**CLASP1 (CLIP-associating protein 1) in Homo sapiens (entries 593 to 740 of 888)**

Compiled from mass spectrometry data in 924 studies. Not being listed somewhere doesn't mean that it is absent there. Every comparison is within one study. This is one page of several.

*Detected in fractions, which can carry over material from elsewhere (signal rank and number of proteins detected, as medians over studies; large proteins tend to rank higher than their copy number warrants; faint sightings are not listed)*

* Huh7 cells, nucleus	rank 560 of 4200 (1 study)
* KE-37 cells, centrosomes	rank 490 of 3000 (1 study)
* fibroblasts, cytosol	rank 700 of 6100 (1 study)
* fibroblasts, cytosol (Homo sapiens with Murine respirovirus)	rank 710 of 5900 (1 study)
* liver, low-speed pellet	rank 570 of 3600 (1 study)
* fetal cortex cerebroids, soluble ECM fraction	rank 580 of 2800 (1 study)
* angular gyrus, sarkosyl-insoluble fraction	rank 960 of 7500 (1 study)
* angular gyrus, Sarkosyl-soluble fraction	rank 750 of 4000 (1 study)
* fibroblasts, nucleus (Homo sapiens with Murine respirovirus)	rank 990 of 6600 (1 study)
* fibroblasts, nucleus	rank 1000 of 6600 (1 study)
* K562 cells, NP-40-soluble fraction	rank 930 of 5400 (1 study)
* iPSC-derived cortical neurons, insoluble fraction	rank 760 of 3200 (1 study)
* PC-3 cells, extracellular vesicles	rank 950 of 3600 (1 study)
* brain white matter, myelin	rank 1100 of 4600 (1 study)
* BLaER1 cells, chromatin	rank 1200 of 4800 (1 study)
* cerebral cortex, microvessels	rank 1400 of 6100 (1 study)
* glioblastoma cells, mitochondria-associated membranes	rank 1800 of 7500 (1 study)
* spinal cord, synaptoneurosomes	rank 1600 of 5500 (1 study)
* HEK293T cells, microsomes	rank 1900 of 6400 (1 study)

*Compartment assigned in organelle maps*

* nucleus	U2OS cells, Flp-In 293 cells, CFBE41o- cells

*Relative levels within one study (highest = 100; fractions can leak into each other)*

* biliary tract cancer cell lines 100, kidney cancer cell lines 73, central nervous system cancer cell lines 68, skin cancer cell lines 66, down to prostate cancer cell lines 39
* induced pluripotent stem cells 100, RKO cells 95, HT-29 cells 49
* RS4;11 cells 100, SET-2 cells 97, HEL92.1.7 cells 93, U-937 cells 78, down to MV4-11 cells 35
* COR-L24 cells 100, TT cells 72, SU.86.86 cells 25, KYSE-270 cells 24
* SNU-182 cells 100, PLC/PRF/5 cells 80, PH5CH hepatocytes 79, Hep3B cells 79, down to HLF cells 36
* SK-MEL-147 cells 100, BLM cells 84, LPS141 cells 81, SK-MEL-2 cells 78, down to A431 cells 48
* MIA PaCa-2 cells 100, PANC-1 cells 87, AsPC-1 cells 64, SW1990 cells 49, down to Panc 10.05 cells 32
* PH5CM-LTb1 cells 100, SNU-182 cells 88, PH5CH-LTm cells 79, PLC/PRF/5 cells 71, down to HLF cells 31
* JHOC-5 cells 100, SK-OV-3 cells 76, IGROV1 cells 57, KURAMOCHI cells 57, down to ES-2 cells 42
* fractions of HEK293T cells: whole 100, microsomes 68, REEP5-positive ER membrane vesicles 48
* fractions of HEK293T cells: whole 100, microsomes 64, SEC61b-positive ER membrane vesicles 57

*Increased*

* human A549 lung adenocarcinoma cells; dexamethasone (1 µM, 48 h) vs untreated: 1.8x (n=4)
* human A549 lung carcinoma cells; PRDX6 knockdown vs control siRNA, both with 4 Gy ionizing radiation: 1.7x (n=3)
* primary B cells isolated from human peripheral blood and cultured; EBV infection (2 days) vs uninfected: 1.4x (n=3)
* primary B cells isolated from human peripheral blood and cultured; EBV infection (4 days) vs uninfected: 2x (n=3)
* primary B cells isolated from human peripheral blood and cultured; EBV infection (7 days) vs uninfected: 2x (n=3)
* primary B cells isolated from human peripheral blood and cultured; EBV infection (14 days) vs uninfected: 1.9x (n=3)
* primary B cells isolated from human peripheral blood and cultured; EBV infection (28 days) vs uninfected: 2x (n=3)
* surgically resected breast tissue from patients with triple-negative breast cancer; triple-negative breast tumor vs matched adjacent non-tumor tissue: 1.9x (n=9)
* human Calu-3 cells; SARS-CoV-2 infection (24 h) vs mock: 1.3x (n=3)
* 10-week cortical organoids differentiated from human induced pluripotent stem cells vs human induced pluripotent stem cells (UCLiOO017-A-1 line); cortical organoids (IDMA medium) vs undifferentiated iPSCs: 1.9x (n=3)
* embryoid bodies differentiated from human hi12 iPSCs vs human hi12 induced pluripotent stem cells; embryoid bodies vs iPSCs: 1.5x (n=3)
* human HEK293 Flp-In T-REx cells; ATP5MG-tFT expression vs no fusion protein: quantified only in ATP5MG-tFT (n=4)
* human hiPSC-derived Ngn2-induced neurons vs human hiPSCs; Ngn2-induced neurons (18 days) vs hiPSCs: 3.1x (n=2)
* H9 human embryonic stem cells differentiating into induced neurons by NGN2 induction; day 6 vs day 0 of neuronal differentiation: 1.4x (n=2)
* H9 human embryonic stem cells differentiating into induced neurons by NGN2 induction; day 8 vs day 0 of neuronal differentiation: 1.6x (n=2)
* H9 human embryonic stem cells differentiating into induced neurons by NGN2 induction; day 10 vs day 0 of neuronal differentiation: 2x (n=2)
* H9 human embryonic stem cells differentiating into induced neurons by NGN2 induction; day 12 vs day 0 of neuronal differentiation: 2.2x (n=2)
* human iPSC-derived NGN2-induced glial-free excitatory neurons (igNeurons) differentiated from iPSCs; 9 days of differentiation vs undifferentiated iPSCs: 3x (n=3)
* human iPSC-derived NGN2-induced glial-free excitatory neurons (igNeurons) differentiated from iPSCs; day 40 neurons vs undifferentiated iPSCs: 3.8x (n=3)
* human iPSC-derived cells carrying doxycycline-inducible NGN2, cultured feeder-free; day 7 of neuronal induction vs undifferentiated iPSCs: 2x (n=3)
* human iPSC-derived cells carrying doxycycline-inducible NGN2, cultured feeder-free; day 14 of neuronal induction vs undifferentiated iPSCs: 1.7x (n=3)
* human KOLF2.1J iPSCs differentiated into neurons in culture; day 7 of neuronal differentiation vs undifferentiated iPSCs: 2.5x (n=5)
* human KOLF2.1J iPSCs differentiated into neurons in culture; day 10 of neuronal differentiation vs undifferentiated iPSCs: 2.7x (n=5)
* human KOLF2.1J iPSCs differentiated into neurons in culture; day 14 of neuronal differentiation vs undifferentiated iPSCs: 2.6x (n=5)
* human KOLF2.1J iPSCs differentiated into neurons in culture; day 21 of neuronal differentiation vs undifferentiated iPSCs: 2.5x (n=5)
* human KOLF2.1J iPSCs differentiated into neurons in culture; day 28 of neuronal differentiation vs undifferentiated iPSCs: 2.2x (n=5)
* human NGN3-inducible iPSC-derived neurons (NGN3m line) differentiated in culture; day 5 vs day 0 of doxycycline-induced NGN3 differentiation: 1.9x (n=3)
* human NGN3-inducible iPSC-derived neurons (NGN3m line) differentiated in culture; day 5 vs day 3 of doxycycline-induced NGN3 differentiation: 1.5x (n=3)
* liver tissue from patients with hepatocellular carcinoma; hepatocellular carcinoma tumor vs adjacent non-tumor tissue: 2.4x (n=124)
* human LUHMES cells differentiated towards neurons in culture; day 15 of differentiation vs day 0, wild type: 2.9x (n=3)
* primary human myotubes differentiated in culture from skeletal muscle myoblasts in serum-free medium; day 10 vs day 1 of differentiation, without IGF1: 1.8x (n=4)
* primary human myotubes differentiated in culture from skeletal muscle myoblasts in serum-free medium; day 10 vs day 1 of differentiation, with IGF1: 2.4x (n=4)
* 3D neural stem cell spheroids derived from human SBAD2 iPSCs by neural induction vs human SBAD2 induced pluripotent stem cells; day 21 neural stem cells vs day 0 iPSCs: 1.9x (n=5)
* human PC3 prostate cancer cells vs human RWPE-1 benign prostate epithelial cells; PC3 prostate cancer cells vs benign RWPE-1 cells, both in MEM: 1.6x (n=3)
* human RD embryonal rhabdomyosarcoma cells; STAU1 knockdown vs control: 3.2x (n=3)
* human pluripotent stem cells differentiating into cerebral organoids; 4 days vs 0 min of differentiation: 1.4x (n=4)
* human pluripotent stem cells differentiating into cerebral organoids; 8 days vs 0 min of differentiation: 1.3x (n=4)
* culture supernatant of human THP-1 cells; TNF plus cycloheximide (24 h) vs before treatment: 2.8x (n=4)

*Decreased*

* human neocortex-derived neuroepithelial stem cell cultures; 30 days of differentiation vs undifferentiated stem cells: 1.6x (n=3)
* human neocortex-derived neuroepithelial stem cell cultures; 60 days of differentiation vs undifferentiated stem cells: 2.7x (n=3)
* human neocortex-derived neuroepithelial stem cell cultures; 90 days of differentiation vs undifferentiated stem cells: 1.7x (n=3)
* human neocortex-derived neuroepithelial stem cell cultures; 120 days of differentiation vs undifferentiated stem cells: 2.4x (n=2)
* esophageal biopsies from humans; Barrett's esophagus vs normal esophagus: 2.2x (n=5)
* human HFF-1 foreskin fibroblasts; HCMV infection (72 h) vs mock, in ZAP knockout cells: 1.6x (n=4)
* human HMC3 microglial cells; Torin2 (24 h) vs DMSO: 1.8x (n=3)
* human HT-1080 fibrosarcoma cells; miR-940 overexpression vs control pre-miR transfection: 2.7x (n=4)
* induced hepatocytes differentiated from human iPSCs in culture vs human induced pluripotent stem cells; induced hepatocytes vs iPSCs, both control: 1.6x (n=5)
* human induced pluripotent stem cells 201B7 vs human dermal fibroblasts HDF1388 in culture; iPSC 201B7 vs parental dermal fibroblasts: 5.7x (n=3)
* human Ff-I01 iPSCs differentiated into hepatocyte-like cells in 2D culture; day 7 of differentiation vs day 0 iPSCs: 2.1x (n=3)
* human Ff-I01 iPSCs differentiated into hepatocyte-like cells in 2D culture; day 9 of differentiation vs day 0 iPSCs: 1.5x (n=3)
* human Ff-I01 iPSCs differentiated into hepatocyte-like cells in 2D culture; day 11 of differentiation vs day 0 iPSCs: 1.7x (n=3)
* human Ff-I01 iPSCs differentiated into hepatocyte-like cells in 2D culture; day 13 of differentiation vs day 0 iPSCs: 2.4x (n=3); this study has 2 more such comparisons
* human jejunal enteroids derived from adult stem cells; apical-out suspension culture vs Matrigel culture, both in differentiation medium for 6 days: 1.6x (n=4)
* human K029A melanoma cells; chronic BRAF-inhibitor resistant vs parental, both DMSO-treated: 1.7x (n=3)
* human K562 cells with SNORD127 gene inactivated; PMA vs untreated, in SNORD127-inactivated cells: 1.6x (n=3)
* human K562 chronic myeloid leukemia cells and their imatinib-resistant derivative ImR; imatinib-resistant ImR vs parental K562, both drug-free: 1.4x (n=4)
* human MDA-MB-231BR breast cancer cells; Plasmax vs DMEM culture medium: quantified only in DMEM (n=3)
* extracellular vesicles secreted by human MOLM-14 acute myeloid leukemia cells; 100 nM crenolanib vs DMSO control: 1.6x (n=3)
* extracellular vesicles secreted by human MOLM-14 acute myeloid leukemia cells; 10 nM crenolanib plus 50 nM HPI-1 vs DMSO control: 1.4x (n=3)
* pancreatic cells differentiated in vitro from human embryonic stem cell line HUES8; day 59 duct-like organoids vs day 13 pancreatic progenitors: 1.4x (n=3)
* human PaTu-8988T pancreatic cancer cells; 5 uM brequinar (24 h) vs DMSO: 1.3x (n=3)
* in vitro differentiated human SGBS adipocytes; 10 µM TBBPA vs DMSO (8 days): 1.6x (n=4)
* full-thickness skin biopsies from leg wounds of healthy older adults; 2 days after wounding vs 1 day after wounding: 1.5x (n=14)

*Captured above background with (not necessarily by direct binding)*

* streptavidin bead pull-downs from lysates of differentiated human KM571 muscle cells; LNA phosphorothioate SSO pull-down vs beads alone: quantified only in LNA SSO (n=3)
* streptavidin bead pull-downs from lysates of differentiated human KM571 muscle cells; 2'MOE phosphorothioate SSO pull-down vs beads alone: quantified only in 2'MOE SSO (n=3)
* streptavidin bead pull-downs from lysates of differentiated human KM571 muscle cells; tcDNA phosphorothioate SSO pull-down vs beads alone: quantified only in tcDNA SSO (n=3)
* streptavidin bead pull-downs from lysates of differentiated human KM571 muscle cells; tcDNA TSB-C1 pull-down vs beads alone: quantified only in tcDNA TSB-C1 (n=3)
* streptavidin bead pull-downs from lysates of differentiated human KM571 muscle cells; tcDNA TSB-T3 pull-down vs beads alone: quantified only in tcDNA TSB-T3 (n=3)
* Sec61b pull-downs from human HEK293 cells; wild-type Sec61b pull-down vs control pull-down: quantified only in Sec61b WT (n=2)
* Sec61b pull-downs from human HEK293 cells; wild-type Sec61b pull-down with ER stress-inducing drug vs control pull-down: quantified only in Sec61b WT + drug (n=2)
* human 293T cells expressing APEX2 alone or APEX2-tagged ER exit site components; APEX2-SEC13 vs APEX2 alone, in parental cells: quantified only in PAR SEC13 (n=4)
* BioID streptavidin pull-downs from human HEK293T cells; TRMT112-BirA* pull-down vs BirA* alone: 2.5x (n=5)
* streptavidin-bead pull-downs from human HEK293T cell lysate; nucleosome pull-down vs empty beads: 27x (n=3)
* streptavidin-bead pull-downs from human HEK293T cell lysate; chromatosome (unmodified H1.2) pull-down vs empty beads: 13x (n=3)
* Af1521 macrodomain pull-downs from human HEK293T cells expressing YFP-PARP14 vs empty control-bead pull-downs from human HEK293T cells expressing YFP-PARP14; Af1521 beads vs empty beads, with macrodomain 1 mutant PARP14 expressed: 2.8x (n=5, technical repeats)
* anti-dsRNA antibody pull-downs from RNase T1-treated human HEK293T cell lysate; K1 anti-dsRNA antibody pull-down vs control, after RNase T1 treatment: 4.1x (n=4)
* RNA-binding protein pull-downs from human Jurkat T cells co-incubated with EVs from RBE cells; EV RNA-tagged pull-down vs control, 3 h co-incubation: quantified only in EV RNA 3 h (n=3)
* anti-GFP pull-downs from human MDA-MB-231 breast cancer cells stably expressing GFP or GFP-PRICKLE1; GFP-PRICKLE1 pull-down vs GFP alone: quantified only in GFP-PRICKLE1 (n=2)
* streptavidin pull-downs from a human pancreatic cell line (KP4, Suit-2 or h6c7) expressing BirA* constructs; BirA*-KRasG12V pull-down vs BirA* alone, cells on plastic dishes: 2.3x (n=3)
* Ni-NTA pull-downs of RNF4-TULIP2 constructs from human U2OS cells; RNF4-TULIP2 pull-down vs RNF4-TULIP2-ΔGG pull-down: 2.5x (n=2)
* anti-ARID1A co-immunoprecipitations from human UROtsa urothelial cells; ARID1A antibody pull-down vs IgG control: quantified only in ARID1A IP (n=3)

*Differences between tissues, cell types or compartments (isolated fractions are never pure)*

* Homo sapiens CD4+ T cells; membrane/organelle fraction vs cytosol, resting cells: 1.7x lower (n=3)
* cortical brain tissue of healthy adult humans; isolated cerebral vessels vs bulk cortical tissue: 3x lower (n=4)
* microdissected layers of human developing neocortex; cortical plate vs ventricular zone: 2.1x higher (n=4, technical repeats)
* Homo sapiens; embryonic stem cells vs foreskin fibroblasts: 4.1x higher (n=3)
* Homo sapiens HEK293F cells; nuclear fraction vs cytoplasmic fraction: 1.6x lower (n=4)
* human HEK293T cells expressing cleavable epitope-tagged REEP5; microsomes vs cell lysate: 1.6x lower (n=3)
* human HEK293T cells expressing cleavable epitope-tagged SEC61b; microsomes vs cell lysate: 1.6x lower (n=3)
* Homo sapiens; HLE cells vs PH5CH hepatocytes: 2x lower (n=3)
* Homo sapiens; HT-29 cells vs iPSCs: 2x lower (n=3)
* extracellular vesicles from conditioned medium of human Jurkat cells; 100,000 g pellet vs 10,000 g pellet: 1.7x lower (n=3)
* Homo sapiens; liver sinusoidal endothelial cells vs hepatocytes: 4.6x higher (n=3)
* Homo sapiens trophectoderm stem cells; extracellular vesicles vs whole cell lysate: 1.6x lower (n=6)

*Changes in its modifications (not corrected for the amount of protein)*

* S1088 phosphorylation (Q7Z460): human HCT116 cells; Salmonella infection (30 min) vs uninfected: 2.1x lower (n=3)
* S1091 phosphorylation (Q7Z460): human BL-2 Burkitt lymphoma cells; 30 min anti-IgM stimulation vs unstimulated, both with DMSO solvent: 1.7x higher (n=2)
* S1091 phosphorylation (Q7Z460): washed blood platelets from healthy adult volunteers; CRP-XL (10 µg/ml, 5 min) vs resting: 1.6x lower (n=5)
* S1091 phosphorylation (Q7Z460): human cardiac myocytes (HCM) in culture; 10% serum (10 min) vs untreated: 1.6x lower (n=4)
* S1091 phosphorylation (Q7Z460): human D425 medulloblastoma cells; Prostetin (250 nM, 1 h) vs DMSO, both stimulated with bFGF: 2.1x lower (n=3)
* S1091 phosphorylation (Q7Z460): human DLD-1 cells; 10% serum (10 min) vs untreated: 1.7x lower (n=4)
* S1091 phosphorylation (Q7Z460): human NCI-H358 lung cancer cells; MRTX1257 (72 h) vs DMSO: 1.4x lower (n=4)
* S1091 phosphorylation (Q7Z460): human HaCaT cells; 10% serum (10 min) vs untreated: 2.7x lower (n=4)
* S1091 phosphorylation (Q7Z460): human HCT116 cells; Salmonella infection (30 min) vs uninfected: 2.2x lower (n=3)
* S1091 phosphorylation (Q7Z460): human HCT116 cells; Salmonella infection for 2 h vs 30 min: 1.6x higher (n=3)
* S1091 phosphorylation (Q7Z460): left ventricle myocardium of adult humans; advanced heart failure vs non-failing control: 1.7x lower (n=8)
* S1091 phosphorylation (Q7Z460): human hepatocellular carcinoma cells, phosphopeptide-enriched; glucagon vs vehicle: 1.7x lower (n=4)
* S1091 phosphorylation (Q7Z460): human MIA PaCa-2 cells; 10% serum (10 min) vs untreated: 1.5x lower (n=4)
* S1091 phosphorylation (Q7Z460): human OVCAR5 ovarian cancer cells; cisplatin for 24 h vs untreated, V5 control cells: 2.3x higher (n=4)
* S1091 phosphorylation (Q7Z460): human OVCAR5 ovarian cancer cells; cisplatin for 24 h vs untreated, V5-CT45 cells: 2.8x higher (n=4)
* S1091 phosphorylation (Q7Z460): differentiated human SGBS adipocytes at day 12 vs human SGBS preadipocytes; differentiated adipocytes (solvent) vs preadipocytes: 3.3x lower (n=4)
* S1091 phosphorylation (Q7Z460): human SH-SY5Y neuroblastoma cells, serum-starved for 4 h; IGF-1 (10 nM, 15 min) vs unstimulated: 1.6x lower (n=6)
* S1091 phosphorylation (Q7Z460): human SH-SY5Y neuroblastoma cells, serum-starved for 4 h; 1Ins analog (10 nM, 15 min) vs unstimulated: 1.7x lower (n=6)
* S1091 phosphorylation (Q7Z460): human skin-derived mast cells cultured from skin; SCF (30 min) vs untreated: 1.8x lower (n=3)
* S1091 phosphorylation (Q7Z460): human skin-derived mast cells cultured from foreskin tissue; SCF (30 min) vs untreated: 1.8x lower (n=3)
* S1091 phosphorylation (Q7Z460): human pluripotent stem cells differentiating into cerebral organoids; 8 days vs 0 min of differentiation: 1.3x higher (n=4)
* S1196 phosphorylation (Q7Z460): human 5637 bladder cancer cells; hypoxia and glucose deprivation vs normoxia and glucose-replete: 1.8x higher (n=3)
* S1196 phosphorylation (Q7Z460): human cardiac myocytes (HCM) in culture; 10% serum (10 min) vs untreated: 1.7x lower (n=4)
* S1196 phosphorylation (Q7Z460): human H1944 lung adenocarcinoma cells grown after hormone deprivation; hydrocortisone (2.75 µM, 48 h) vs vehicle: 7x higher (n=3)